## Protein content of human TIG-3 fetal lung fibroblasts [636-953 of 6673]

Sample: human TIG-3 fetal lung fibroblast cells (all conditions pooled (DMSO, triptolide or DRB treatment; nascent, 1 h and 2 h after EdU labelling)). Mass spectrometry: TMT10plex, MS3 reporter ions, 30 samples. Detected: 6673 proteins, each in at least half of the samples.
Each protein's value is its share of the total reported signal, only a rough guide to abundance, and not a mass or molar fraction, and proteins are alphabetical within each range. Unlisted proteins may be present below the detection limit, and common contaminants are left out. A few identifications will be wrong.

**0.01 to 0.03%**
A8K7W3 – Protein SGT1 homolog
ABCF1 – ATP-binding cassette sub-family F member 1
ACACA – Acetyl-CoA carboxylase 1
ACSL4 – Long-chain-fatty-acid--CoA ligase 4
ACTR2 – Actin-related protein 2
ADSS2 – Adenylosuccinate synthetase isozyme 2
AHCY – Adenosylhomocysteinase
AIFM1 – Apoptosis-inducing factor 1, mitochondrial
ANKFY1 – Rabankyrin-5
ANP32E – Acidic leucine-rich nuclear phosphoprotein 32 family member E
ARF4 – ADP-ribosylation factor 4
ARFGAP3 – ADP-ribosylation factor GTPase-activating protein 3
ARHGDIA – Rho GDP-dissociation inhibitor 1
ARPC1A – Actin related protein 2/3 complex subunit 1A
ATAD2 – ATPase family AAA domain-containing protein 2
ATP5F1B – ATP synthase F(1) complex subunit beta, mitochondrial
ATP5F1C – ATP synthase F(1) complex subunit gamma, mitochondrial
ATP6V1E1 – V-type proton ATPase subunit E 1
ATXN2 – Ataxin-2
B4DPV7 – Cysteine--tRNA ligase, cytoplasmic
CAPN1 – Calpain-1 catalytic subunit
CAPZA2 – F-actin-capping protein subunit alpha-2
CAPZB – F-actin-capping protein subunit beta
CAST – Calpastatin
CBX3 – Chromobox protein homolog 3
CCAR1 – Cell division cycle and apoptosis regulator protein 1
CCDC47 – PAT complex subunit CCDC47
CCDC6 – Coiled-coil domain-containing protein 6
CCDC88A – Girdin
CDC27 – Cell division cycle protein 27 homolog
CDC42BPB – Serine/threonine-protein kinase MRCK beta
CDC73 – Parafibromin
CDH11 – Cadherin-11
CDK5RAP3 – CDK5 regulatory subunit-associated protein 3
CEP170 – Centrosomal protein of 170 kDa
CFL2 – Cofilin-2
CIRBP – Cold-inducible RNA-binding protein
CIT – Citron Rho-interacting kinase
CLASP1 – CLIP-associating protein 1
CLIC4 – Chloride intracellular channel protein 4
CLIP2 – CAP-GLY domain containing linker protein 2
CLUH – Clustered mitochondria protein homolog
CNN3 – Calponin-3
COL1A2 – Collagen alpha-2(I) chain
COL5A1 – Collagen alpha-1(V) chain
COLGALT1 – Procollagen galactosyltransferase 1
COPE – Coatomer subunit epsilon
COPS2 – COP9 signalosome complex subunit 2
COX4I1 – Cytochrome c oxidase subunit 4 isoform 1, mitochondrial
CPSF1 – Cleavage and polyadenylation specificity factor subunit 1
CRTAP – Cartilage-associated protein
CSNK1A1/CSNK1A1L – Casein kinase I isoform alpha
CSRP1 – Cysteine and glycine-rich protein 1
CSTF3 – Cleavage stimulation factor subunit 3
CUL3 – Cullin-3
DBNL – Drebrin-like protein
DDX23 – Probable ATP-dependent RNA helicase DDX23
DDX27 – Probable ATP-dependent RNA helicase DDX27
DDX42 – ATP-dependent RNA helicase DDX42
DDX47 – Probable ATP-dependent RNA helicase DDX47
DDX50 – ATP-dependent RNA helicase DDX50
DEK – Protein DEK
DHX16 – Pre-mRNA-splicing factor ATP-dependent RNA helicase DHX16
DHX29 – ATP-dependent RNA helicase DHX29
DHX30 – ATP-dependent RNA helicase DHX30
DIS3 – Exosome complex exonuclease RRP44
DKC1 – H/ACA ribonucleoprotein complex subunit DKC1
DNAJA1 – DnaJ homolog subfamily A member 1
DNAJB1 – DnaJ homolog subfamily B member 1
DNAJB11 – DnaJ homolog subfamily B member 11
DNAJC8 – DnaJ homolog subfamily C member 8
DNAJC9 – DnaJ homolog subfamily C member 9
DNM1L – Dynamin-1-like protein
DOCK10 – Dedicator of cytokinesis protein 10
DSP – Desmoplakin
DYNC1I2 – Cytoplasmic dynein 1 intermediate chain 2
EBNA1BP2 – Probable rRNA-processing protein EBP2
EDF1 – Endothelial differentiation-related factor 1
EHD1 – EH domain-containing protein 1
EIF1AX/EIF1AY – Eukaryotic translation initiation factor 1A, X-chromosomal
EIF2AK2 – Interferon-induced, double-stranded RNA-activated protein kinase
EIF2S3/EIF2S3B – Eukaryotic translation initiation factor 2 subunit 3
EIF3D – Eukaryotic translation initiation factor 3 subunit D
EIF3E – Eukaryotic translation initiation factor 3 subunit E
EIF3F – Eukaryotic translation initiation factor 3 subunit F
EIF4G3 – Eukaryotic translation initiation factor 4 gamma 3
EMILIN1 – EMILIN-1
EPHA2 – Ephrin type-A receptor 2
EPS15L1 – Epidermal growth factor receptor substrate 15-like 1
ERBIN – Erbin
ERC1 – ELKS/Rab6-interacting/CAST family member 1
EXOC2 – Exocyst complex component 2
EXOC4 – Exocyst complex component 4
EXOC7 – Exocyst complex component 7
EXOSC10 – Exosome complex component 10
FAT1 – Protocadherin Fat 1
FEN1 – Flap endonuclease 1
FKBP4 – Peptidyl-prolyl cis-trans isomerase FKBP4
FKBP8 – Peptidyl-prolyl cis-trans isomerase FKBP8
FLOT2 – Flotillin-2
FNDC3B – Fibronectin type III domain-containing protein 3B
FTSJ3 – pre-rRNA 2'-O-ribose RNA methyltransferase FTSJ3
FUBP3 – Far upstream element-binding protein 3
G3BP2 – Ras GTPase-activating protein-binding protein 2
G6PD – Glucose-6-phosphate 1-dehydrogenase
GALNT2 – Polypeptide N-acetylgalactosaminyltransferase 2
GANAB – Neutral alpha-glucosidase AB
GCC2 – GRIP and coiled-coil domain-containing protein 2
GCS1 – Mannosyl-oligosaccharide glucosidase
GEMIN5 – Gem-associated protein 5
GIGYF2 – GRB10-interacting GYF protein 2
GLRX3 – Glutaredoxin-3
GMPS – GMP synthase [glutamine-hydrolyzing]
GOLGA2 – Golgin subfamily A member 2
GOLIM4 – Golgi integral membrane protein 4
GSPT2 – Eukaryotic peptide chain release factor GTP-binding subunit ERF3B
GTF2F2 – General transcription factor IIF subunit 2
HACD3 – Very-long-chain (3R)-3-hydroxyacyl-CoA dehydratase 3
HADHB – Trifunctional enzyme subunit beta, mitochondrial
HBS1L – HBS1-like protein
HDAC2 – Histone deacetylase 2
HDGF – Hepatoma-derived growth factor
HERC4 – Probable E3 ubiquitin-protein ligase HERC4
HMGB2 – High mobility group protein B2
HOOK3 – Protein Hook homolog 3
HSPH1 – Heat shock protein 105 kDa
IFI16 – Gamma-interferon-inducible protein 16
IGF2BP2 – Insulin-like growth factor 2 mRNA-binding protein 2
ILK – Scaffold protein ILK
IMPDH2 – Inosine-5'-monophosphate dehydrogenase 2
INF2 – Inverted formin-2
KHDRBS1 – KH domain-containing, RNA-binding, signal transduction-associated protein 1
KIF23 – Kinesin-like protein
KRR1 – KRR1 small subunit processome component homolog
LAMB1 – Laminin subunit beta-1
LAMC1 – Laminin subunit gamma-1
LARP1 – La-related protein 1
LBR – Delta(14)-sterol reductase LBR
LMAN1 – Protein ERGIC-53
LPP – Lipoma-preferred partner
LUC7L3 – Luc7-like protein 3
LYAR – Cell growth-regulating nucleolar protein
MAN2A1 – Alpha-mannosidase 2
MDH2 – Malate dehydrogenase, mitochondrial
MDN1 – Midasin
MICAL1 – [F-actin]-monooxygenase MICAL1
MOV10 – Helicase MOV-10
MPHOSPH10 – U3 small nucleolar ribonucleoprotein protein MPP10
MSH2 – DNA mismatch repair protein Msh2
MTA2 – Metastasis-associated protein MTA2
MTDH – Protein LYRIC
MYO18A – Unconventional myosin-XVIIIa
MYO1E – Unconventional myosin-Ie
MYO5A – Unconventional myosin-Va
NAA15 – N-alpha-acetyltransferase 15, NatA auxiliary subunit
NAGK – N-acetyl-D-glucosamine kinase
NAP1L1 – Nucleosome assembly protein 1-like 1
NAPA – Alpha-soluble NSF attachment protein
NASP – Nuclear autoantigenic sperm protein
NDC80 – Kinetochore protein NDC80 homolog
NDUFS1 – NADH-ubiquinone oxidoreductase 75 kDa subunit, mitochondrial
NEXN – Nexilin
NMT1 – Glycylpeptide N-tetradecanoyltransferase 1
NOLC1 – Nucleolar and coiled-body phosphoprotein 1
NPLOC4 – Nuclear protein localization protein 4 homolog
NSF – Vesicle-fusing ATPase
NUDC – Nuclear migration protein nudC
NUDT21 – Cleavage and polyadenylation specificity factor subunit 5
NUP107 – Nuclear pore complex protein Nup107
NUP153 – Nuclear pore complex protein Nup153
NUP160 – Nuclear pore complex protein Nup160
OLA1 – Obg-like ATPase 1
P4HA2 – Prolyl 4-hydroxylase subunit alpha-2
PACSIN2 – Protein kinase C and casein kinase substrate in neurons protein 2
PCBP2 – Poly(rC)-binding protein 2
PDAP1 – 28 kDa heat- and acid-stable phosphoprotein
PDLIM5 – PDZ and LIM domain protein 5
PDS5A – Sister chromatid cohesion protein PDS5 homolog A
PDXDC1 – Pyridoxal-dependent decarboxylase domain-containing protein 1
PHB2 – Prohibitin-2
PHGDH – D-3-phosphoglycerate dehydrogenase
PHLDB1 – Pleckstrin homology-like domain family B member 1
PHPT1 – 14 kDa phosphohistidine phosphatase
PLAA – Phospholipase A-2-activating protein
PLOD2 – Procollagen-lysine,2-oxoglutarate 5-dioxygenase 2
PLOD3 – Multifunctional procollagen lysine hydroxylase and glycosyltransferase LH3
PLRG1 – Pleiotropic regulator 1
PNN – Pinin
POLDIP3 – Polymerase delta-interacting protein 3
POLR1A – DNA-directed RNA polymerase I subunit RPA1
POP1 – Ribonucleases P/MRP protein subunit POP1
PPAN – Suppressor of SWI4 1 homolog
PRDX4 – Peroxiredoxin-4
PRDX6 – Peroxiredoxin-6
PRKACA – cAMP-dependent protein kinase catalytic subunit alpha
PRKAR2A – cAMP-dependent protein kinase type II-alpha regulatory subunit
PRKCA – Protein kinase C alpha type
PRPF19 – Pre-mRNA-processing factor 19
PRPF3 – U4/U6 small nuclear ribonucleoprotein Prp3
PRPF31 – U4/U6 small nuclear ribonucleoprotein Prp31
PRRC2C – Protein PRRC2C
PSMA2 – Proteasome subunit alpha type-2
PSMA5 – Proteasome subunit alpha type-5
PSMA7 – Proteasome subunit alpha type-7
PSMD1 – 26S proteasome non-ATPase regulatory subunit 1
PSMD13 – 26S proteasome non-ATPase regulatory subunit 13
PSMD4 – 26S proteasome non-ATPase regulatory subunit 4
PSME3 – Proteasome activator complex subunit 3
PUF60 – Poly(U)-binding-splicing factor PUF60
PUM1 – Pumilio homolog 1
PXN – Paxillin
PYGB – Glycogen phosphorylase, brain form
RAB11B/RAB11A – Ras-related protein Rab-11B
RAB14 – Ras-related protein Rab-14
RAB34 – Ras-related protein Rab-34
RAB3B – Ras-related protein Rab-3B
RANGAP1 – Ran GTPase-activating protein 1
RBBP4 – Histone-binding protein RBBP4
RBM14 – RNA-binding protein 14
RBM25 – RNA-binding protein 25
RBM28 – RNA-binding protein 28
RECQL – ATP-dependent DNA helicase Q1
RNF20 – E3 ubiquitin-protein ligase BRE1A
RNF40 – E3 ubiquitin-protein ligase BRE1B
ROCK1 – Rho-associated protein kinase 1
RPL30 – Large ribosomal subunit protein eL30
RPL35A – Large ribosomal subunit protein eL33
RPL37A – Large ribosomal subunit protein eL43
RPLP1 – Large ribosomal subunit protein P1
RPP30 – Ribonuclease P protein subunit p30
RPS11 – Small ribosomal subunit protein uS17
RPS14 – Small ribosomal subunit protein uS11
RPS15A – Small ribosomal subunit protein uS8
RPS20 – Small ribosomal subunit protein uS10
RPS23 – Small ribosomal subunit protein uS12
RPS25 – Small ribosomal subunit protein eS25
RPS4Y1 – Small ribosomal subunit protein eS4, Y isoform 1
RPSA – Small ribosomal subunit protein uS2
RRP12 – RRP12-like protein
S100A11 – Protein S100-A11
SART1 – U4/U6.U5 tri-snRNP-associated protein 1
SART3 – Spliceosome associated factor 3, U4/U6 recycling protein
SBDS – Ribosome maturation protein SBDS
SCFD1 – Sec1 family domain-containing protein 1
SEC16A – Protein transport protein sec16
SEC24C – Protein transport protein Sec24C
SEH1L – Nucleoporin SEH1
SF3B4 – Splicing factor 3B subunit 4
SF3B6 – Splicing factor 3B subunit 6
SIN3A – Paired amphipathic helix protein Sin3a
SKIC2 – Superkiller complex protein 2
SKIC3 – Superkiller complex protein 3
SLTM – SAFB-like transcription modulator
SMARCA1 – SWI/SNF-related matrix-associated actin-dependent regulator of chromatin subfamily A member 1
SMARCC1 – SWI/SNF complex subunit SMARCC1
SMU1 – WD40 repeat-containing protein SMU1
SNRNP70 – U1 small nuclear ribonucleoprotein 70 kDa
SNRPA – U1 small nuclear ribonucleoprotein A
SNW1 – SNW domain-containing protein 1
SNX18 – Sorting nexin-18
SPECC1L – Cytospin-A
SRP14 – Signal recognition particle 14 kDa protein
SRPRB – Signal recognition particle receptor subunit beta
SRRM1 – Serine/arginine repetitive matrix protein 1
SRSF10 – Serine/arginine-rich splicing factor 10
ST13/ST13P4 – Hsc70-interacting protein
STAG1 – Cohesin subunit SA-1
STAM2 – Signal transducing adapter molecule 2
STAT1 – Signal transducer and activator of transcription 1-alpha/beta
STK24 – Serine/threonine-protein kinase 24
STOML2 – Stomatin-like protein 2, mitochondrial
STRAP – Serine-threonine kinase receptor-associated protein
SUB1 – Activated RNA polymerase II transcriptional coactivator p15
SUPT6H – Transcription elongation factor SPT6
SYMPK – Symplekin
SYNE2 – Nesprin-2
SYNJ2 – Synaptojanin-2
TARS1 – Threonine--tRNA ligase 1, cytoplasmic
TBL3 – Transducin beta-like protein 3
TCERG1 – Transcription elongation regulator 1
TCOF1 – Treacle protein
THOC2 – THO complex subunit 2
TMEM214 – Transmembrane protein 214
TMEM43 – Transmembrane protein 43
TNKS1BP1 – 182 kDa tankyrase-1-binding protein
TNS3 – Tensin-3
TP53BP1 – TP53-binding protein 1
TRIOBP – TRIO and F-actin-binding protein
TRIP12 – E3 ubiquitin-protein ligase TRIP12
TSR1 – Pre-rRNA-processing protein TSR1 homolog
TUBGCP2 – Gamma-tubulin complex component 2
TUFM – Elongation factor Tu, mitochondrial
TWF2 – Twinfilin-2
TXNDC5 – Thioredoxin domain-containing protein 5
UBR5 – E3 ubiquitin-protein ligase UBR5
UCHL1 – Ubiquitin carboxyl-terminal hydrolase isozyme L1
UFD1 – Ubiquitin recognition factor in ER-associated degradation protein 1
UFL1 – E3 UFM1-protein ligase 1
USO1 – General vesicular transport factor p115
USP10 – Ubiquitin carboxyl-terminal hydrolase 10
USP39 – Ubiquitin carboxyl-terminal hydrolase 39
USP9X – Ubiquitin carboxyl-terminal hydrolase 9X
UTP20 – Small subunit processome component 20 homolog
UTP3 – Something about silencing protein 10
VPS26A – Vacuolar protein sorting-associated protein 26A
WARS1 – Tryptophan--tRNA ligase, cytoplasmic
WDR12 – Ribosome biogenesis protein WDR12
WDR36 – WD repeat-containing protein 36
WDR43 – WD repeat-containing protein 43
WDR5 – WD repeat-containing protein 5
XAB2 – Pre-mRNA-splicing factor SYF1
XRN2 – 5'-3' exoribonuclease 2
YTHDF2 – YTH domain-containing family protein 2
ZC3H15 – Zinc finger CCCH domain-containing protein 15
ZC3H18 – Zinc finger CCCH domain-containing protein 18
ZC3HAV1 – Zinc finger CCCH-type containing, antiviral 1
ZFR – Zinc finger RNA-binding protein
ZNF326 – DBIRD complex subunit ZNF326